SELENBP1 Methanethiol oxidase, Macaca mulatta

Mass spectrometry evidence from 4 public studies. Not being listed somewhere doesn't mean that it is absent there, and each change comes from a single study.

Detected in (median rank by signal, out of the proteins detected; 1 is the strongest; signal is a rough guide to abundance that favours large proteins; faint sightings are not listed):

  cecum: #65 of 6500 (1 study)
  lung: #74 of 6200 (1 study)
  kidney: #75 of 5900 (1 study)
  liver: #80 of 4900 (1 study)
  thyroid gland: #97 of 5000 (1 study)
  stomach: #130 of 6600 (1 study)
  uterus: #110 of 4800 (1 study)
  ovary: #110 of 4400 (1 study)
  ileocecum: #120 of 5300 (1 study)
  duodenum: #140 of 5900 (1 study)
  fallopian tube: #160 of 6400 (1 study)
  skin of back: #170 of 5300 (1 study)
  carotid artery: #160 of 4500 (1 study)
  aortic arch: #180 of 4800 (1 study)
  spleen: #240 of 6400 (1 study)
  femoral vein: #190 of 3300 (1 study)
  femoral artery: #210 of 3500 (1 study)
  adrenal gland: #310 of 7100 (1 study)
  pituitary gland: #330 of 7200 (1 study)
  pancreas: #330 of 5300 (1 study)
  heart: #290 of 3300 (1 study)
  thymus: #450 of 6800 (1 study)
  facial skin: #320 of 3400 (1 study)
  seminal plasma: #280 of 1600 (1 study)
  primary visual cortex: #260 of 1200 (1 study)
  entorhinal cortex: #300 of 1300 (1 study)
  skeletal muscle: #390 of 2000 (1 study)
  hippocampus: #670 of 5800 (1 study)
  hypothalamus: #790 of 6100 (1 study)
  supramarginal gyrus: #870 of 6200 (1 study)
  frontal pole: #870 of 6000 (1 study)
  superior temporal gyrus: #900 of 6000 (1 study)
  dorsolateral prefrontal cortex: #590 of 1100 (1 study)

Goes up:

  albumin-depleted amniotic fluid from pregnant rhesus macaques; gestation day 110 vs day 85: 1.6× (n=7)
  albumin-depleted amniotic fluid from pregnant rhesus macaques; gestation day 135 vs day 85: 2.5× (n=7)
  albumin-depleted amniotic fluid from pregnant rhesus macaques; gestation day 135 vs day 110: 1.4× (n=7)